# DRG1, Developmentally-regulated GTP-binding protein 1 in Homo sapiens (entries 1 to 230 of 923)

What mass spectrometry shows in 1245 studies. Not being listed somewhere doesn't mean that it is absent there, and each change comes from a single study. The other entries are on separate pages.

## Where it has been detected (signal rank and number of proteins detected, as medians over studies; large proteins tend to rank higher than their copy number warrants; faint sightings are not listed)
- iPSC-derived midbrain progenitor cells [no. 150 of 6700 (1 study)]
- HMy2.C1R cells [no. 370 of 7700 (1 study)]
- 1321N1 cells [no. 490 of 11000 (1 study)]
- HEK293A cells [no. 330 of 4400 (1 study)]
- COR-L24 cells [no. 530 of 8500 (1 study)]
- AGS cells [no. 480 of 5300 (3 studies, 460 to 1900)]
- TIG-3 cells [no. 550 of 6700 (1 study)]
- CuFi-5 cells [no. 420 of 3700 (1 study)]
- Flp-In T-REx 293 cells [no. 640 of 8300 (1 study)]
- stem cell-derived cerebral organoids [no. 530 of 5600 (1 study)]
- Flp-In 293 cells [no. 620 of 7700 (1 study)]
- SW480 and SW620 cells [no. 440 of 3700 (1 study)]
- LS180 cells [no. 790 of 11000 (1 study)]
- A549 cells (Homo sapiens with Simian adenovirus Y25 with Severe acute respiratory syndrome coronavirus 2) [no. 610 of 6400 (1 study)]
- dermal microvascular endothelial cells [no. 620 of 6700 (2 studies, 560 to 690)]
- Panc 10.05 cells [no. 570 of 5500 (1 study)]
- NCI-H660 cells [no. 770 of 9500 (1 study)]
- OV81.2 cells [no. 700 of 7200 (1 study)]
- patient-derived tumoroids [no. 680 of 6600 (1 study)]
- MDA-MB-231-LM2 cells [no. 630 of 5600 (1 study)]
- HEK293 Flp-In cells [no. 780 of 8400 (1 study)]
- IGROV1 cells [no. 620 of 5200 (1 study)]
- lymphoma cell lines [no. 840 of 9100 (1 study)]
- trophectoderm-like cells [no. 830 of 8600 (1 study)]
- PSN1 cells [no. 850 of 8900 (1 study)]
- LNCaP AI cells [no. 760 of 6700 (1 study)]
- induced pluripotent stem cells [no. 780 of 7000 (20 studies, middle half 680 to 890)]
- SNU-C5 cells (Homo sapiens with Escherichia coli) [no. 890 of 9100 (1 study)]
- HL-60 cells [no. 690 of 5400 (5 studies, 350 to 1200)]
- cholangiocytes [no. 820 of 7500 (1 study)]
- HAP1 cells [no. 800 of 7000 (12 studies, middle half 720 to 1100)]
- colon cancer cells [no. 760 of 6100 (1 study)]
- NALM-6 cells [no. 890 of 8100 (1 study)]
- ES-2 cells [no. 680 of 4800 (1 study)]
- QBI-293 cells [no. 820 of 7000 (1 study)]
- MEG-01 cells [no. 850 of 7300 (2 studies, 820 to 880)]
- GP2d cells [no. 790 of 6200 (1 study)]
- SNU-C5 cells [no. 900 of 8000 (1 study)]
- OECM-1 cells [no. 820 of 6700 (1 study)]
- A549 cells (Homo sapiens with Human adenovirus C serotype 5) [no. 770 of 5600 (1 study)]
- T-REx-293 cells [no. 870 of 7100 (2 studies, 780 to 960)]
- SUM159PT cells [no. 780 of 5600 (5 studies, 680 to 1300)]
- bone marrow-derived mesenchymal stromal cells [no. 270 of 650 (1 study)]
- KM12 cells [no. 780 of 5500 (2 studies, 460 to 1100)]
- KM12L4a cells [no. 790 of 5600 (1 study)]
- WM239A cells [no. 900 of 7200 (1 study)]
- NT2-D1 cells [no. 740 of 4800 (1 study)]
- EA.hy926 cells [no. 960 of 7900 (2 studies, 650 to 1300)]
- cultured cancer cells [no. 980 of 8300 (1 study)]
- Kasumi-1 cells [no. 730 of 4500 (3 studies, 540 to 940)]
- osteosarcoma cells [no. 920 of 7100 (1 study)]
- A2780 cells [no. 870 of 6100 (4 studies, 590 to 1300)]
- RT-112 cells [no. 570 of 2600 (2 studies, 540 to 600)]
- BT-20 cells [no. 880 of 6000 (2 studies, 820 to 950)]
- A673 cells [no. 880 of 5900 (2 studies, 690 to 1100)]
- Caco-2 cells (Homo sapiens with Severe acute respiratory syndrome coronavirus 2) [no. 810 of 5100 (4 studies, 700 to 1300)]
- K562 cells [no. 880 of 5900 (23 studies, middle half 720 to 1100)]
- UT-7 cells [no. 880 of 5900 (1 study)]
- LS1034 cells [no. 1000 of 7900 (1 study)]
- KM12C cells [no. 940 of 6800 (1 study)]
- Ramos cells [no. 780 of 4500 (5 studies, 710 to 1300)]
- SD-1 cells [no. 890 of 5700 (1 study)]
- Patu-T cells [no. 620 of 2800 (1 study)]
- U1 cells (Homo sapiens with Human immunodeficiency virus 1) [no. 940 of 6400 (1 study)]
- PLB-985 cells [no. 910 of 5900 (1 study)]
- HEL92.1.7 cells [no. 900 of 5800 (1 study)]
- HEK293 cells [no. 870 of 5400 (53 studies, middle half 750 to 1100)]
- NCI-H23 cells [no. 870 of 5400 (2 studies, 780 to 970)]
- MFM223 and MDA-MB-231 cells [no. 1000 of 6900 (1 study)]
- MO3.13 cells [no. 530 of 2000 (3 studies, 240 to 640)]
- KG-1 cells [no. 930 of 6000 (1 study)]
- AC16 cells [no. 970 of 6500 (2 studies, 890 to 1100)]
- IMR-90 cells [no. 1000 of 7500 (1 study)]
- RKO cells [no. 880 of 5200 (9 studies, middle half 770 to 980)]
- OE19 cells [no. 690 of 3200 (1 study)]
- SK-MEL-28 cells [no. 1000 of 7000 (2 studies, 950 to 1100)]
- lentoid bodies [no. 1100 of 8700 (1 study)]
- NCI-H1568 cells [no. 1000 of 7200 (1 study)]
- HEK293T cells [no. 870 of 5100 (48 studies, middle half 690 to 1100)]
- TEX cells [no. 1000 of 6800 (1 study)]
- iPSC-derived endothelial cells [no. 1000 of 6700 (1 study)]
- RS4;11 cells [no. 940 of 5800 (1 study)]
- JHOC-5 cells [no. 1000 of 6900 (2 studies, 920 to 1100)]
- fibroblasts (Homo sapiens with human cytomegalovirus) [no. 1000 of 6600 (1 study)]
- AML cells [no. 940 of 5800 (4 studies, 610 to 1800)]
- MDA-MB-468 cells [no. 930 of 5600 (5 studies, 560 to 1900)]
- Huh1 cells [no. 950 of 5900 (2 studies, 690 to 1200)]
- cancer cell lines [no. 1000 of 6900 (2 studies, 840 to 1200)]
- iPS cells [no. 720 of 3400 (5 studies, 640 to 1400)]
- metastatic pancreatic ductal adenocarcinoma tumor [no. 1000 of 7000 (1 study)]
- iPSC-derived cardiomyocyte differentiation culture [no. 820 of 4400 (1 study)]
- OCI-Ly1 cells [no. 1100 of 7900 (1 study)]
- giant cell tumor of bone cells [no. 1000 of 7000 (1 study)]
- cultured breast cell line [no. 1000 of 6900 (1 study)]
- H9 embryonic stem cells [no. 850 of 4600 (1 study)]
- SCC13 cells [no. 830 of 4400 (1 study)]
- SW480 cells [no. 1000 of 6500 (9 studies, middle half 820 to 1200)]
- HUVEC-CS cells [no. 980 of 5900 (1 study)]
- U937 cells [no. 930 of 5400 (6 studies, 610 to 1200)]
- 451Lu cells [no. 800 of 4000 (1 study)]
- MNT-1 cells [no. 970 of 5800 (2 studies, 690 to 1200)]
- neural stem cells [no. 1200 of 8400 (2 studies, 880 to 1500)]
- hTERT RPE-1 cells [no. 1100 of 7100 (3 studies, 940 to 1100)]
- KURAMOCHI cells [no. 910 of 5100 (1 study)]
- skin organoid epidermis [no. 1100 of 7100 (1 study)]
- pluripotent stem cells [no. 960 of 5600 (1 study)]
- mobilized peripheral blood CD34+ cells [no. 1200 of 8300 (1 study)]
- NCI-H929 cells [no. 1200 of 8500 (1 study)]
- SIG-M5 cells [no. 980 of 5800 (1 study)]
- C1R cells [no. 610 of 2200 (1 study)]
- SCC61 cells [no. 750 of 3300 (1 study)]
- MOLT-4 cells [no. 970 of 5600 (2 studies, 770 to 1200)]
- SKOV3-IP1 cells [no. 1000 of 6300 (1 study)]
- JSQ-3 cells [no. 750 of 3300 (1 study)]
- HFFF-TERT fibroblasts (Homo sapiens with human cytomegalovirus) [no. 1000 of 5800 (1 study)]
- T24 cells [no. 870 of 4400 (4 studies, 780 to 1500)]
- leukemic stem/progenitor cells [no. 1200 of 7800 (1 study)]
- SUIT-2.028 cells [no. 550 of 1700 (1 study)]
- Huh-7 Lunet cells [no. 680 of 2700 (1 study)]
- SK-N-BE(2) cells (Homo sapiens with Human alphaherpesvirus 3) [no. 990 of 5600 (1 study)]
- colorectal cancer organoids [no. 900 of 4600 (4 studies, 690 to 1200)]
- tumor pericytes [no. 990 of 5600 (1 study)]
- SW1463 cells [no. 1200 of 8600 (1 study)]
- RD cells (Homo sapiens with Enterovirus A71) [no. 680 of 2600 (1 study)]
- CD4+CCR6+ T cells [no. 940 of 5000 (1 study)]
- JeKo-1 cells [no. 1000 of 5500 (1 study)]
- K029A cells [no. 1100 of 6600 (1 study)]
- SU.86.86 cells [no. 1200 of 7900 (1 study)]
- A375R cells [no. 1000 of 5600 (1 study)]
- THP-1 macrophages (Homo sapiens with Vaccinia virus) [no. 1100 of 7200 (1 study)]
- MV4-11 cells [no. 1100 of 6300 (6 studies, 810 to 1300)]
- 293T cells (Homo sapiens with Severe acute respiratory syndrome coronavirus 2) [no. 1200 of 7600 (1 study)]
- U2OS cells [no. 960 of 5000 (19 studies, middle half 850 to 1300)]
- embryonic stem cells [no. 1200 of 7100 (6 studies, 500 to 2100)]
- LM2 cells [no. 1200 of 7400 (1 study)]
- naive pluripotent stem cells [no. 910 of 4300 (1 study)]
- Ewing sarcoma xenograft tumors (Homo sapiens with Mus musculus) [no. 1000 of 5600 (1 study)]
- triple-negative breast cancer cells [no. 660 of 2300 (1 study)]
- KM12SM cells [no. 1100 of 6700 (1 study)]
- TT cells [no. 1300 of 8100 (1 study)]
- HepAD38 cells [no. 920 of 4400 (1 study)]
- T2 cells [no. 970 of 4700 (1 study)]
- HMC3 cells [no. 1300 of 8100 (2 studies, 570 to 2000)]
- H4 neuroglioma cells [no. 830 of 3500 (1 study)]
- A1847 cells [no. 940 of 4400 (1 study)]
- Calu-3 cells (Homo sapiens with Severe acute respiratory syndrome coronavirus 2) [no. 1200 of 7400 (4 studies, 1100 to 1400)]
- lymphoblastoid cells [no. 860 of 3600 (2 studies, 820 to 890)]
- hESC-derived organoids [no. 1200 of 7200 (1 study)]
- SET-2 cells [no. 1100 of 5900 (1 study)]
- MM.1S cells [no. 1100 of 5600 (8 studies, middle half 980 to 1200)]
- A431 cells [no. 1100 of 6200 (4 studies, 930 to 1500)]
- CD34+ hematopoietic stem/progenitor cells [no. 1200 of 7000 (1 study)]
- PNT1A cells [no. 1100 of 5300 (1 study)]
- NIH:OVCAR-3 cells [no. 1000 of 4900 (1 study)]
- RPMI-8226 cells [no. 1000 of 4900 (3 studies, 750 to 1100)]
- BLM cells [no. 1300 of 7700 (1 study)]
- NB1 cells [no. 1300 of 8300 (2 studies, 1200 to 1400)]
- placenta barrier model [no. 1200 of 7000 (1 study)]
- SK-N-BE(2) cells [no. 1200 of 6600 (2 studies, 1100 to 1300)]
- EOL-1 cells [no. 1100 of 5900 (1 study)]
- CaOV3 cells [no. 1000 of 5000 (1 study)]
- Huh7 cells (Homo sapiens with SARS coronavirus) [no. 1200 of 6500 (1 study)]
- HCCLM3 cells [no. 1100 of 5800 (1 study)]
- 1BR3-hTERT cells [no. 1300 of 7400 (1 study)]
- Jurkat cells [no. 1100 of 5600 (19 studies, middle half 970 to 1300)]
- UMRC-2 cells [no. 730 of 2400 (1 study)]
- HFE145 cells [no. 730 of 2400 (1 study)]
- urothelial tumoroids [no. 920 of 3800 (1 study)]
- JJN-3 cells [no. 1400 of 8400 (1 study)]
- Panc-1 cells [no. 1100 of 5600 (8 studies, middle half 1000 to 1200)]
- BT-474 cells [no. 1100 of 5800 (4 studies, 800 to 1400)]
- OCI cells [no. 800 of 2900 (1 study)]
- glioma stem cells [no. 1300 of 7000 (3 studies, 920 to 1400)]
- RD cells [no. 1300 of 7700 (2 studies, 1200 to 1400)]
- MOLM-13 cells [no. 1100 of 5800 (3 studies, 830 to 1200)]
- SU-DIPGXIII cells [no. 770 of 2600 (1 study)]
- SNU-423 cells [no. 1200 of 6600 (1 study)]
- A549 cells (Homo sapiens with Influenza B virus) [no. 1100 of 5300 (1 study)]
- A549 cells [no. 1200 of 6200 (29 studies, middle half 1000 to 1300)]
- liver sinusoidal endothelial cells [no. 1300 of 6800 (1 study)]
- OKF6/TERT1 cells [no. 980 of 4100 (1 study)]
- pericytes [no. 1200 of 6500 (1 study)]
- low-grade serous ovarian cancer cells [no. 880 of 3400 (1 study)]
- brain endothelial cells [no. 1400 of 8500 (1 study)]
- mesangial cells [no. 1300 of 6800 (1 study)]
- DKFZ-BT40 cells [no. 1100 of 5600 (1 study)]
- 293T cells [no. 1100 of 5400 (2 studies, 980 to 1300)]
- DAOY cells [no. 1200 of 5900 (2 studies, 930 to 1400)]
- HCT116 cells [no. 1100 of 5100 (34 studies, middle half 900 to 1300)]
- N/TERT keratinocytes [no. 1100 of 4700 (1 study)]
- SK-OV-3 cells [no. 1000 of 4400 (4 studies, 840 to 1900)]
- Huh7 cells (Homo sapiens with Zika virus) [no. 660 of 1800 (1 study)]
- OCI-AML5 cells [no. 1200 of 5900 (1 study)]
- MRC-5 cells [no. 1100 of 4700 (2 studies, 760 to 1400)]
- SKM-1 cells [no. 1200 of 6000 (1 study)]
- appendix [no. 700 of 2000 (1 study)]
- SaOS-2 cells [no. 1100 of 5400 (2 studies, 1100 to 1200)]
- HUVEC [no. 1200 of 6300 (6 studies, 920 to 1600)]
- NB4 cells [no. 1100 of 4900 (2 studies, 960 to 1200)]
- A-498 cells [no. 1100 of 5300 (2 studies, 1100 to 1200)]
- neural progenitor cells [no. 1300 of 6500 (4 studies, 600 to 1400)]
- SK-MEL-147 cells [no. 1400 of 8000 (1 study)]
- H441 cells [no. 1400 of 7600 (3 studies, 1300 to 1700)]
- dental pulp stem cells [no. 1000 of 4400 (1 study)]
- OPM-2 cells [no. 1400 of 8100 (1 study)]
- MIA PaCa-2 cells [no. 1100 of 5100 (13 studies, middle half 840 to 1200)]
- A549 cells (Homo sapiens with Influenza A virus) [no. 1300 of 7100 (4 studies, 1100 to 1700)]
- teratoma [no. 920 of 3400 (1 study)]
- cancer-associated fibroblasts [no. 1300 of 6700 (2 studies)]
- AsPC-1 cells [no. 1000 of 4000 (3 studies, 810 to 1200)]
- MRC-5 cells (Homo sapiens with Simian adenovirus Y25 with Severe acute respiratory syndrome coronavirus 2) [no. 1200 of 5900 (1 study)]
- OV231 cells [no. 1400 of 7200 (1 study)]
- NCI-H838 cells [no. 900 of 3100 (1 study)]
- HT-1080 cells [no. 1100 of 5000 (5 studies, 750 to 1700)]
- OVCAR-3 cells [no. 1500 of 8700 (2 studies, 1400 to 1600)]
- ovarian clear cell carcinoma cells [no. 1300 of 6100 (1 study)]
- A375 cells [no. 1200 of 5900 (14 studies, middle half 980 to 1400)]
- LUHMES cells [no. 1100 of 4700 (2 studies, 840 to 1400)]
- lung microvascular endothelial cells [no. 1100 of 4600 (1 study)]
- BJ-5ta cells [no. 1300 of 6400 (1 study)]
- PL-21 cells [no. 1200 of 5700 (1 study)]
- Calu-3 cells [no. 1400 of 7400 (2 studies, 1100 to 1800)]
- exocrine pancreas [no. 1200 of 5800 (2 studies, 1200 to 1300)]
- SW620 cells [no. 1300 of 6500 (5 studies, 1300 to 1500)]
- ChiPS4 cells [no. 1000 of 3900 (1 study)]
- urothelial cells [no. 1400 of 7500 (1 study)]
- kidney tubular epithelial cells [no. 1600 of 9200 (1 study)]
- GAMG cells [no. 1400 of 7000 (2 studies, 1100 to 1600)]
- stem cell-derived islets [no. 1100 of 4700 (1 study)]
- HEL cells [no. 1200 of 5500 (1 study)]